**RRS1 Ribosome biogenesis regulatory protein in Cavia porcellus**

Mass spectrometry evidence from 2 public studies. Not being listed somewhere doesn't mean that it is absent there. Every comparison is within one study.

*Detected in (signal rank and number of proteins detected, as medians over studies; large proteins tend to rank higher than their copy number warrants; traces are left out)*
* sclera — rank 2900 of 6100 (1 study)
* retina — rank 3900 of 6600 (1 study)

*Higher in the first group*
* left ventricle free wall of guinea pig hearts; aortic constriction plus isoproterenol heart failure vs sham control: 1.8× (n=4)